Title: CCN3 – Cellular communication network factor 3 in Sus scrofa

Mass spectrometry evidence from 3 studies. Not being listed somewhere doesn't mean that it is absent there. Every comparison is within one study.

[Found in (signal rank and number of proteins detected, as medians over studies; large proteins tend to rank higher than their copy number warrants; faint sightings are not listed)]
* cerebrospinal fluid — #240 of 740 (1 study)
* artery — #740 of 2100 (1 study)
* IPEC-J2 cells — #830 of 2000 (1 study)
* IPEC-J2 cells (Sus scrofa with Salmonella enterica) — #1200 of 2100 (1 study)

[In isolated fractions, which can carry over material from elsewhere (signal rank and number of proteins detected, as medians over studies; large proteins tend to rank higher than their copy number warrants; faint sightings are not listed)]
* artery, decellularized extracellular matrix — #470 of 2400 (1 study)